Title: Macaca mulatta Glutathione S-transferase 3, mitochondrial (MGST3)

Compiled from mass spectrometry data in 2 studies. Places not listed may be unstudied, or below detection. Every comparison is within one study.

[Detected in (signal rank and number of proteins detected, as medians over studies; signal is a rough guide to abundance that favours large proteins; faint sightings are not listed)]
dorsolateral prefrontal cortex  no. 180 of 1100 (1 study)
kidney  no. 440 of 5900 (1 study)
hippocampus  no. 460 of 5800 (1 study)
primary visual cortex  no. 220 of 1200 (1 study)
hypothalamus  no. 500 of 6100 (1 study)
superior temporal gyrus  no. 510 of 6000 (1 study)
heart  no. 440 of 3300 (1 study)
duodenum  no. 730 of 5900 (1 study)
thyroid gland  no. 670 of 5000 (1 study)
skeletal muscle  no. 430 of 2000 (1 study)
cecum  no. 800 of 6500 (1 study)
supramarginal gyrus  no. 800 of 6200 (1 study)
frontal pole  no. 790 of 6000 (1 study)
stomach  no. 1000 of 6600 (1 study)
entorhinal cortex  no. 490 of 1300 (1 study)
lung  no. 1100 of 6200 (1 study)
ileocecum  no. 1100 of 5300 (1 study)
carotid artery  no. 1100 of 4500 (1 study)
femoral artery  no. 1100 of 3500 (1 study)
facial skin  no. 1100 of 3400 (1 study)
pituitary gland  no. 1600 of 7200 (1 study)
pancreas  no. 1400 of 5300 (1 study)
aortic arch  no. 1400 of 4800 (1 study)
ovary  no. 1400 of 4400 (1 study)
uterus  no. 1500 of 4800 (1 study)
fallopian tube  no. 1700 of 6400 (1 study)
adrenal gland  no. 1800 of 7100 (1 study)
liver  no. 1600 of 4900 (1 study)
spleen  no. 1900 of 6400 (1 study)
skin of back  no. 1800 of 5300 (1 study)
thymus  no. 2100 of 6800 (1 study)
femoral vein  no. 2100 of 3300 (1 study)